IMMT (MICOS complex subunit MIC60), Bos taurus

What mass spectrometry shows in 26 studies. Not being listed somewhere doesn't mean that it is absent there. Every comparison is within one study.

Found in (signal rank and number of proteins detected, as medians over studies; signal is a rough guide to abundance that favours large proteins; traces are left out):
  embryo | #27 of 1700 (1 study)
  4-6 cell embryo | #28 of 1600 (1 study)
  8-12 cell embryo | #31 of 1600 (1 study)
  kidney | #120 of 5200 (1 study)
  arcuate nucleus | #150 of 4300 (1 study)
  blastocyst | #120 of 2200 (2 studies, 47 to 200)
  MDBK cells (Bos taurus with Caprine alphaherpesvirus 1) | #150 of 3100 (1 study)
  MDBK cells | #160 of 3100 (1 study)
  rumen epithelium | #190 of 3000 (1 study)
  anterior pituitary | #230 of 3800 (1 study)
  cerebral cortex | #150 of 1200 (1 study)
  oocytes | #120 of 700 (2 studies, 69 to 160)
  peripheral blood lymphocytes | #290 of 1900 (1 study)
  cumulus cells | #340 of 2100 (1 study)
  longissimus thoracis muscle | #190 of 600 (1 study)
  endometrial epithelial cells | #340 of 1700 (1 study)
  sperm | #380 of 1700 (3 studies, 370 to 440)
  testis | #680 of 4400 (1 study)
  skeletal muscle | #320 of 940 (1 study)
  myoblasts | #730 of 4800 (1 study)
  corpus luteum | #440 of 1700 (1 study)
  granulosa cells | #860 of 4100 (1 study)

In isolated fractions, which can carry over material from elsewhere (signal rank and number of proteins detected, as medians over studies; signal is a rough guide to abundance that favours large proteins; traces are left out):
  heart, mitochondria | #81 of 3500 (1 study)
  rod outer segments, membranes | #410 of 2900 (1 study)
  oviduct, decellularized extracellular matrix | #440 of 2500 (1 study)
  ovarian cortex, decellularized extracellular matrix | #520 of 1900 (1 study)

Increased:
  corpus luteum of German Fleckvieh dairy cows; pregnancy month 1-2 vs estrous cycle day 8-12: 1.6-fold (n=8)

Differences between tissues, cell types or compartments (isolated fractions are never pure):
  Bos taurus decellularized extracellular matrix; endometrium vs oviduct: 1.5-fold lower (n=10)